== LGALS1 (Galectin-1) in Sus scrofa ==

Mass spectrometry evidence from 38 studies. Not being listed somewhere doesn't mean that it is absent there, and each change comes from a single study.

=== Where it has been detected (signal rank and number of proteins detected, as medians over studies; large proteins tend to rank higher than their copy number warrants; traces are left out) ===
  lung	no. 31 of 4600 (1 study)
  artery	no. 31 of 2100 (1 study)
  airway leukocytes	no. 44 of 2400 (1 study)
  glomerulus	no. 33 of 1400 (1 study)
  breast	no. 48 of 2200 (1 study)
  lung	no. 70 of 4200 (2 studies, 38 to 100)
  IPEC-J2 cells (Sus scrofa with Salmonella enterica)	no. 56 of 2100 (1 study)
  longissimus dorsi muscle	no. 98 of 5100 (1 study)
  endometrium	no. 120 of 5100 (1 study)
  lung lower lobe	no. 98 of 3200 (1 study)
  IPEC-J2 cells	no. 79 of 2000 (1 study)
  lung upper lobe	no. 97 of 2900 (1 study)
  retina	no. 53 of 610 (3 studies, 40 to 56)
  skeletal muscle	no. 100 of 1900 (2 studies, 80 to 120)
  peripheral blood mononuclear cells	no. 130 of 2800 (1 study)
  fermented sausage (Sus scrofa with Lactococcus lactis)	no. 130 of 1900 (1 study)
  caudate nucleus	no. 220 of 5100 (1 study)
  jejunum (Sus scrofa domesticus with Porcine epidemic diarrhea virus)	no. 120 of 1300 (1 study)
  left atrium	no. 250 of 5200 (1 study)
  heart left ventricle	no. 180 of 2400 (2 studies, 160 to 200)
  cerebral cortex	no. 250 of 4600 (1 study)
  jejunum	no. 140 of 1300 (1 study)
  heart	no. 180 of 2400 (1 study)
  small intestine submucosa	no. 160 of 1300 (1 study)
  granulosa cells	no. 260 of 3700 (2 studies, 190 to 330)
  left ventricle	no. 310 of 5000 (1 study)
  right atrium	no. 320 of 5200 (1 study)
  proximal colon	no. 280 of 3500 (1 study)
  right ventricle	no. 330 of 5000 (1 study)
  skeletal muscle	no. 140 of 780 (1 study)
  heart	no. 240 of 1400 (1 study)
  pancreatic ductal organoids	no. 620 of 8300 (1 study)
  anterior pituitary cells	no. 550 of 6400 (1 study)
  cerebrospinal fluid	no. 200 of 740 (1 study)
  pancreas	no. 690 of 6500 (2 studies, 510 to 860)
  vocal fold	no. 340 of 1600 (1 study)
  cecum	no. 560 of 3500 (1 study)
  oocytes	no. 450 of 1700 (1 study)
  distal colon	no. 720 of 3200 (1 study)
  liver	no. 900 of 3700 (2 studies, 830 to 980)
  stomach pylorus	no. 840 of 3000 (1 study)
  duodenum	no. 980 of 3500 (1 study)
  stomach fundus	no. 1300 of 2400 (1 study)
  ileum	no. 1800 of 3300 (1 study)

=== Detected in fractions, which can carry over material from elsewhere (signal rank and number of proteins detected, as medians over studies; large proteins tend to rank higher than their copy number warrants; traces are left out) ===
  artery, decellularized extracellular matrix	no. 31 of 2400 (1 study)
  breast, decellularized extracellular matrix	no. 160 of 1300 (1 study)
  small intestine, extracellular matrix	no. 180 of 700 (1 study)
  gastric parietal cells, stimulation-associated vesicles	no. 430 of 2400 (1 study)
  gastric parietal cells, tubulovesicles	no. 540 of 2400 (1 study)
  seminal plasma, extracellular vesicles	no. 490 of 1700 (1 study)

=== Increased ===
  backfat of Ningxiang barrow pigs; 360 days vs 60 days of age: 1.4x (n=3)

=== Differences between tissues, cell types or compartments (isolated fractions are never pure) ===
  gastrointestinal mucus of adult pig; jejunum vs proximal colon: 1.6x lower (n=3)